H16_A1533 Putative NADP-dependent oxidoreductase yncB in Cupriavidus necator

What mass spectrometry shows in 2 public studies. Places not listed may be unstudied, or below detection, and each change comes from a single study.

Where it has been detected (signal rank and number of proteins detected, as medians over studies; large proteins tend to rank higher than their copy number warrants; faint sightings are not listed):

cultured cells [rank 470 of 3100 (2 studies, 240 to 700)]

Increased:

Cupriavidus necator H16 strain 2071 autotrophic cultures; 5% CO2 vs 0.05% CO2: 1.5-fold (n=3)

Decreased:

Cupriavidus necator H16 cells from substrate-limited chemostats; dilution rate 0.25 per h vs 0.05 per h, both fructose-limited: 2.4-fold (n=4)